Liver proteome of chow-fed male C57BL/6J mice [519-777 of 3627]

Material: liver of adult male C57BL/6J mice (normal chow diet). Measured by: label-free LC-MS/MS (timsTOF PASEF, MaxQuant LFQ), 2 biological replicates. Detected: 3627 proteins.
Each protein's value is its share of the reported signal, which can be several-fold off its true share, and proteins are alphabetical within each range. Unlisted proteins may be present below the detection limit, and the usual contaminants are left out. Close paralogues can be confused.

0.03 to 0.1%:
Actr3 (Actin-related protein 3) [Q99JY9]; Asgr1 (Asialoglycoprotein receptor 1) [P34927]; Bpnt1 (3'(2'),5'-bisphosphate nucleotidase 1) [Q9Z0S1]; Cct7 (T-complex protein 1 subunit eta) [P80313]; Copb2 (Coatomer subunit beta') [O55029]; Lcp1 (Plastin-2) [Q61233]; Ncl (Nucleolin) [P09405]; Ndufs2 (NADH dehydrogenase [ubiquinone] iron-sulfur protein 2, mitochondrial) [Q91WD5]; Pbld2 (Phenazine biosynthesis-like domain-containing protein 2) [Q9CXN7]; Psmd1 (26S proteasome non-ATPase regulatory subunit 1) [Q3TXS7]; Rpl18 (Large ribosomal subunit protein eL18) [P35980]; Rps9 (Small ribosomal subunit protein uS4) [Q6ZWN5]; Sephs2 (Selenide, water dikinase 2) [P97364]; Tpm3 (Tropomyosin alpha-3 chain) [P21107]; Ttpa (Alpha-tocopherol transfer protein) [Q8BWP5]; Ttr (Transthyretin) [P07309].

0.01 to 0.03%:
Abcc2 (ATP-binding cassette sub-family C member 2) [Q8VI47]; Acad10 (Acyl-CoA dehydrogenase family member 10) [Q8K370]; Acad9 (Complex I assembly factor ACAD9, mitochondrial) [Q8JZN5]; Acot12 (Acetyl-coenzyme A thioesterase) [Q9DBK0]; Acss2 (Acetyl-coenzyme A synthetase, cytoplasmic) [Q9QXG4]; Actn1 (Alpha-actinin-1) [Q7TPR4]; Acy3 (N-acyl-aromatic-L-amino acid amidohydrolase (carboxylate-forming)) [Q91XE4]; Adhfe1 (Hydroxyacid-oxoacid transhydrogenase, mitochondrial) [Q8R0N6]; Agmat (Guanidino acid hydrolase, mitochondrial) [A2AS89]; Anp32a (Acidic leucine-rich nuclear phosphoprotein 32 family member A) [O35381]; Anxa2 (Annexin A2) [P07356]; Anxa4 (Annexin A4) [P97429]; Anxa7 (Annexin A7) [Q07076]; Ap1b1 (AP-1 complex subunit beta-1) [O35643]; Ap2a2 (AP-2 complex subunit alpha-2) [P17427]; Apeh (Acylamino-acid-releasing enzyme) [Q8R146]; Arcn1 (Coatomer subunit delta) [Q5XJY5]; Arf3/Arf1/Arf2 (ADP-ribosylation factor 3) [P61205]; Arhgap1 (Rho GTPase-activating protein 1) [Q5FWK3]; Atic (Bifunctional purine biosynthesis protein ATIC) [Q9CWJ9]; Atox1 (Copper transport protein ATOX1) [O08997]; Atp1b1 (Sodium/potassium-transporting ATPase subunit beta-1) [P14094]; Atp2a2 (Sarcoplasmic/endoplasmic reticulum calcium ATPase 2) [O55143]; Atp5pf (ATP synthase peripheral stalk subunit F6, mitochondrial) [P97450]; Bbox1 (Gamma-butyrobetaine dioxygenase) [Q924Y0]; Bckdhb (2-oxoisovalerate dehydrogenase subunit beta, mitochondrial) [Q6P3A8]; C1qbp (Complement component 1 Q subcomponent-binding protein, mitochondrial) [O35658]; Cand1 (Cullin-associated NEDD8-dissociated protein 1) [Q6ZQ38].
Cap1 (Adenylyl cyclase-associated protein 1) [P40124]; Capza2 (F-actin-capping protein subunit alpha-2) [P47754]; Capzb (F-actin-capping protein subunit beta) [P47757]; Cct4 (T-complex protein 1 subunit delta) [P80315]; Cct6a (T-complex protein 1 subunit zeta) [P80317]; Ces1c (Carboxylesterase 1C) [P23953]; Chchd3 (MICOS complex subunit Mic19) [Q9CRB9]; Cisd1 (CDGSH iron-sulfur domain-containing protein 1) [Q91WS0]; Cluh (Clustered mitochondria protein homolog) [Q5SW19]; Clybl (Citramalyl-CoA lyase, mitochondrial) [Q8R4N0]; Cmpk1 (UMP-CMP kinase) [Q9DBP5]; Cndp2 (Cytosolic non-specific dipeptidase) [Q9D1A2]; Cntrl (Centriolin) [A2AL36]; Coasy (Bifunctional coenzyme A synthase) [Q9DBL7]; Copg1 (Coatomer subunit gamma-1) [Q9QZE5]; Coq8a (Atypical kinase COQ8A, mitochondrial) [Q60936]; Coq9 (Ubiquinone biosynthesis protein COQ9, mitochondrial) [Q8K1Z0]; Cox6c (Cytochrome c oxidase subunit 6C) [Q9CPQ1]; Cpox (Oxygen-dependent coproporphyrinogen-III oxidase, mitochondrial) [P36552]; Ctnna1 (Catenin alpha-1) [P26231]; Ctnnd1 (Catenin delta-1) [P30999]; Ctsa (Lysosomal protective protein) [P16675]; Cycs (Cytochrome c, somatic) [P62897]; Cyp2b9 (Cytochrome P450 2B9) [P12790]; Cyp2c40 (Cytochrome P450 2C40) [P56657]; Cyp3a13 (Cytochrome P450 3A13) [Q64464]; Dcxr (L-xylulose reductase) [Q91X52]; Ddb1 (DNA damage-binding protein 1) [Q3U1J4].
Ddx1 (ATP-dependent RNA helicase DDX1) [Q91VR5]; Ddx17 (Probable ATP-dependent RNA helicase DDX17) [Q501J6]; Ddx3y (ATP-dependent RNA helicase DDX3Y) [Q62095]; Decr2 (Peroxisomal 2,4-dienoyl-CoA reductase [(3E)-enoyl-CoA-producing]) [Q9WV68]; Dhdh (Trans-1,2-dihydrobenzene-1,2-diol dehydrogenase) [Q9DBB8]; Dhrs1 (Dehydrogenase/reductase SDR family member 1) [Q99L04]; Dnpep (Aspartyl aminopeptidase) [Q9Z2W0]; Dpp3 (Dipeptidyl peptidase 3) [Q99KK7]; Echdc2 (Enoyl-CoA hydratase domain-containing protein 2, mitochondrial) [Q3TLP5]; Echdc3 (Enoyl-CoA hydratase domain-containing protein 3, mitochondrial) [Q9D7J9]; Eef1b (Elongation factor 1-beta) [O70251]; Egfr (Epidermal growth factor receptor) [Q01279]; Ehd3 (EH domain-containing protein 3) [Q9QXY6]; Eif2s3x (Eukaryotic translation initiation factor 2 subunit 3, X-linked) [Q9Z0N1]; Eif3a (Eukaryotic translation initiation factor 3 subunit A) [P23116]; Eif3b (Eukaryotic translation initiation factor 3 subunit B) [Q8JZQ9]; Eif4g1 (Eukaryotic translation initiation factor 4 gamma 1) [Q6NZJ6]; Eif5a (Eukaryotic translation initiation factor 5A-1) [P63242]; Erp44 (Endoplasmic reticulum resident protein 44) [Q9D1Q6]; Etnppl (Ethanolamine-phosphate phospho-lyase) [Q8BWU8]; Farsb (Phenylalanine--tRNA ligase beta subunit) [Q9WUA2]; Fech (Ferrochelatase, mitochondrial) [P22315]; Fer1l5 (Fer-1-like protein 5) [P0DM40]; Fga (Fibrinogen alpha chain) [E9PV24]; Fgb (Fibrinogen beta chain) [Q8K0E8]; Fkbp4 (Peptidyl-prolyl cis-trans isomerase FKBP4) [P30416]; Flna (Filamin-A) [Q8BTM8]; Galk1 (Galactokinase) [Q9R0N0].
Gamt (Guanidinoacetate N-methyltransferase) [O35969]; Gchfr (GTP cyclohydrolase 1 feedback regulatory protein) [P99025]; Gck (Hexokinase-4) [P52792]; Gclm (Glutamate--cysteine ligase regulatory subunit) [O09172]; Glod4 (Glyoxalase domain-containing protein 4) [Q9CPV4]; Glyctk (Glycerate kinase) [Q8QZY2]; Gne (Bifunctional UDP-N-acetylglucosamine 2-epimerase/N-acetylmannosamine kinase) [Q91WG8]; Gpd2 (Glycerol-3-phosphate dehydrogenase, mitochondrial) [Q64521]; Grpel1 (GrpE protein homolog 1, mitochondrial) [Q99LP6]; Gsta4 (Glutathione S-transferase A4) [P24472]; Gstt2 (Glutathione S-transferase theta-2) [Q61133]; Gstt3 (Glutathione S-transferase theta-3) [Q99L20]; H1-2 (Histone H1.2) [P15864]; H1-4 (Histone H1.4) [P43274]; Hnrnph1 (Heterogeneous nuclear ribonucleoprotein H) [O35737]; Hnrnpl (Heterogeneous nuclear ribonucleoprotein L) [Q8R081]; Hnrnpm (Heterogeneous nuclear ribonucleoprotein M) [Q9D0E1]; Hook3 (Protein Hook homolog 3) [Q8BUK6]; Hpx (Hemopexin) [Q91X72]; Hsd17b6 (17-beta-hydroxysteroid dehydrogenase type 6) [Q9R092]; Hsd17b8 ((3R)-3-hydroxyacyl-CoA dehydrogenase) [P50171]; Hsd3b3 (3 beta-hydroxysteroid dehydrogenase/Delta 5-->4-isomerase type 3) [P26150]; Hsdl2 (Hydroxysteroid dehydrogenase-like protein 2) [Q2TPA8]; Iah1 (Isoamyl acetate-hydrolyzing esterase 1 homolog) [Q9DB29]; Iars2 (Isoleucine--tRNA ligase, mitochondrial) [Q8BIJ6]; Idh3a (Isocitrate dehydrogenase [NAD] subunit alpha, mitochondrial) [Q9D6R2]; Iigp1 (Interferon-inducible GTPase 1) [Q9QZ85]; Kpnb1 (Importin subunit beta-1) [P70168].
Kyat1 (Kynurenine--oxoglutarate transaminase 1) [Q8BTY1]; Lactb (Serine beta-lactamase-like protein LACTB, mitochondrial) [Q9EP89]; Ldhd (Probable D-lactate dehydrogenase, mitochondrial) [Q7TNG8]; Letm1 (Mitochondrial proton/calcium exchanger protein) [Q9Z2I0]; Lmnb2 (Lamin-B2) [P21619]; Lrrc59 (Leucine-rich repeat-containing protein 59) [Q922Q8]; Lypla1 (Acyl-protein thioesterase 1) [P97823]; Macroh2a1 (Core histone macro-H2A.1) [Q9QZQ8]; Mettl26 (Methyltransferase-like 26) [Q9DCS2]; Mtarc2 (Mitochondrial amidoxime reducing component 2) [Q922Q1]; Mup3 (Major urinary protein 3) [P04939]; Myl6 (Myosin light polypeptide 6) [Q60605]; Myo1b (Unconventional myosin-Ib) [P46735]; Naca (Nascent polypeptide-associated complex subunit alpha) [Q60817]; Nadk2 (NAD kinase 2, mitochondrial) [Q8C5H8]; Nampt (Nicotinamide phosphoribosyltransferase) [Q99KQ4]; Naprt (Nicotinate phosphoribosyltransferase) [Q8CC86]; Nars1 (Asparagine--tRNA ligase, cytoplasmic) [Q8BP47]; Naxe (NAD(P)H-hydrate epimerase) [Q8K4Z3]; Ndufa10 (NADH dehydrogenase [ubiquinone] 1 alpha subcomplex subunit 10, mitochondrial) [Q99LC3]; Ndufa13 (NADH dehydrogenase [ubiquinone] 1 alpha subcomplex subunit 13) [Q9ERS2]; Ndufa5 (NADH dehydrogenase [ubiquinone] 1 alpha subcomplex subunit 5) [Q9CPP6]; Ndufa8 (NADH dehydrogenase [ubiquinone] 1 alpha subcomplex subunit 8) [Q9DCJ5]; Ndufa9 (NADH dehydrogenase [ubiquinone] 1 alpha subcomplex subunit 9, mitochondrial) [Q9DC69]; Ndufab1 (Acyl carrier protein, mitochondrial) [Q9CR21]; Ndufs8 (NADH dehydrogenase [ubiquinone] iron-sulfur protein 8, mitochondrial) [Q8K3J1]; Nit1 (Deaminated glutathione amidase) [Q8VDK1]; Nme1 (Nucleoside diphosphate kinase A) [P15532].
Nqo2 (Ribosyldihydronicotinamide dehydrogenase [quinone]) [Q9JI75]; Nucb1 (Nucleobindin-1) [Q02819]; Opa1 (Dynamin-like GTPase OPA1, mitochondrial) [P58281]; Pcbp2 (Poly(rC)-binding protein 2) [Q61990]; Pcyt2 (Ethanolamine-phosphate cytidylyltransferase) [Q922E4]; Pdcd6ip (Programmed cell death 6-interacting protein) [Q9WU78]; Pdxk (Pyridoxal kinase) [Q8K183]; Pgd (6-phosphogluconate dehydrogenase, decarboxylating) [Q9DCD0]; Pgls (6-phosphogluconolactonase) [Q9CQ60]; Pnpo (Pyridoxine-5'-phosphate oxidase) [Q91XF0]; Pon1 (Serum paraoxonase/arylesterase 1) [P52430]; Ppa2 (Inorganic pyrophosphatase 2, mitochondrial) [Q91VM9]; Ppp2r1a (Serine/threonine-protein phosphatase 2A 65 kDa regulatory subunit A alpha isoform) [Q76MZ3]; Prep (Prolyl endopeptidase) [Q9QUR6]; Prps1 (Ribose-phosphate pyrophosphokinase 1) [Q9D7G0]; Psma3 (Proteasome subunit alpha type-3) [O70435]; Psma7 (Proteasome subunit alpha type-7) [Q9Z2U0]; Psmb2 (Proteasome subunit beta type-2) [Q9R1P3]; Psmb4 (Proteasome subunit beta type-4) [P99026]; Psmb6 (Proteasome subunit beta type-6) [Q60692]; Psmc1 (26S proteasome regulatory subunit 4) [P62192]; Psmc2 (26S proteasome regulatory subunit 7) [P46471]; Psmc3 (26S proteasome regulatory subunit 6A) [O88685]; Psmc5 (26S proteasome regulatory subunit 8) [P62196]; Psmc6 (26S proteasome regulatory subunit 10B) [P62334]; Psmd11 (26S proteasome non-ATPase regulatory subunit 11) [Q8BG32]; Psmd3 (26S proteasome non-ATPase regulatory subunit 3) [P14685]; Psmd6 (26S proteasome non-ATPase regulatory subunit 6) [Q99JI4].
Ptbp1 (Polypyrimidine tract-binding protein 1) [P17225]; Ptges3 (Prostaglandin E synthase 3) [Q9R0Q7]; Rab14 (Ras-related protein Rab-14) [Q91V41]; Rab1a (Ras-related protein Rab-1A) [P62821]; Rab7a (Ras-related protein Rab-7a) [P51150]; Ran (GTP-binding nuclear protein Ran) [P62827]; Rars1 (Arginine--tRNA ligase, cytoplasmic) [Q9D0I9]; Reep6 (Receptor expression-enhancing protein 6) [Q9JM62]; Retsat (All-trans-retinol 13,14-reductase) [Q64FW2]; Rpl10/Rpl10l (Large ribosomal subunit protein uL16) [Q6ZWV3]; Rpl10a (Large ribosomal subunit protein uL1) [P53026]; Rpl11 (Large ribosomal subunit protein uL5) [Q9CXW4]; Rpl15 (Large ribosomal subunit protein eL15) [Q9CZM2]; Rpl18a (Large ribosomal subunit protein eL20) [P62717]; Rpl27 (Large ribosomal subunit protein eL27) [P61358]; Rpl28 (Large ribosomal subunit protein eL28) [P41105]; Rpl30 (Large ribosomal subunit protein eL30) [P62889]; Rpl32 (Large ribosomal subunit protein eL32) [P62911]; Rpl6 (Large ribosomal subunit protein eL6) [P47911]; Rpl7 (Large ribosomal subunit protein uL30) [P14148]; Rpl7a (Large ribosomal subunit protein eL8) [P12970]; Rplp1 (Large ribosomal subunit protein P1) [P47955]; Rps10 (Small ribosomal subunit protein eS10) [P63325]; Rps11 (Small ribosomal subunit protein uS17) [P62281]; Rps16 (Small ribosomal subunit protein uS9) [P14131]; Rps17 (Small ribosomal subunit protein eS17) [P63276]; Rps19 (Small ribosomal subunit protein eS19) [Q9CZX8]; Rps20 (Small ribosomal subunit protein uS10) [P60867].
Rps23 (Small ribosomal subunit protein uS12) [P62267]; Rps25 (Small ribosomal subunit protein eS25) [P62852]; Rps5 (Small ribosomal subunit protein uS7) [P97461]; Rps6 (Small ribosomal subunit protein eS6) [P62754]; Rps7 (Small ribosomal subunit protein eS7) [P62082]; Rtcb (RNA-splicing ligase RtcB homolog) [Q99LF4]; Scfd1 (Sec1 family domain-containing protein 1) [Q8BRF7]; Scrn2 (Secernin-2) [Q8VCA8]; Serbp1 (SERPINE1 mRNA-binding protein 1) [Q9CY58]; Serpina1c/Serpina1a (Alpha-1-antitrypsin 1-3) [Q00896]; Serpinc1 (Antithrombin-III) [P32261]; Sfpq (Splicing factor, proline- and glutamine-rich) [Q8VIJ6]; Sfxn1 (Sideroflexin-1) [Q99JR1]; Slc25a10 (Mitochondrial dicarboxylate carrier) [Q9QZD8]; Slc25a11 (Mitochondrial 2-oxoglutarate/malate carrier protein) [Q9CR62]; Slc25a15 (Mitochondrial ornithine transporter 1) [Q9WVD5]; Slc25a20 (Mitochondrial carnitine/acylcarnitine carrier protein) [Q9Z2Z6]; Slc25a22 (Mitochondrial glutamate carrier 1) [Q9D6M3]; Slco1b2 (Solute carrier organic anion transporter family member 1B2) [Q9JJL3]; Sqor (Sulfide:quinone oxidoreductase, mitochondrial) [Q9R112]; Ssr4 (Translocon-associated protein subunit delta) [Q62186]; Sult1d1 (Sulfotransferase 1 family member D1) [Q3UZZ6]; Syncrip (Heterogeneous nuclear ribonucleoprotein Q) [Q7TMK9]; Taldo1 (Transaldolase) [Q93092]; Tecr (Very-long-chain enoyl-CoA reductase) [Q9CY27]; Timm13 (Mitochondrial import inner membrane translocase subunit Tim13) [P62075]; Tmem205 (Transmembrane protein 205) [Q91XE8]; Tpp1 (Tripeptidyl-peptidase 1) [O89023].
Tpp2 (Tripeptidyl-peptidase 2) [Q64514]; Ttc36 (Tetratricopeptide repeat protein 36) [Q8VBW8]; Tuba1b (Tubulin alpha-1B chain) [P05213]; Tuba4a (Tubulin alpha-4A chain) [P68368]; Tubb5 (Tubulin beta-5 chain) [P99024]; Txnrd1 (Thioredoxin reductase 1, cytoplasmic) [Q9JMH6]; Ubl7 (Ubiquitin-like protein 7) [Q91W67]; Ugt3a2 (UDP-glucuronosyltransferase 3A2) [Q8JZZ0]; Uqcrh (Cytochrome b-c1 complex subunit 6, mitochondrial) [P99028]; Uso1 (General vesicular transport factor p115) [Q9Z1Z0]; Usp5 (Ubiquitin carboxyl-terminal hydrolase 5) [P56399]; Vapa (Vesicle-associated membrane protein-associated protein A) [Q9WV55]; Vdac2 (Non-selective voltage-gated ion channel VDAC2) [Q60930]; Vdac3 (Non-selective voltage-gated ion channel VDAC3) [Q60931]; Xylb (Xylulose kinase) [Q3TNA1]; Ybx1 (Y-box-binding protein 1) [P62960]; Ywhab (14-3-3 protein beta/alpha) [Q9CQV8]; Ywhag (14-3-3 protein gamma) [P61982]; Ywhaq (14-3-3 protein theta) [P68254].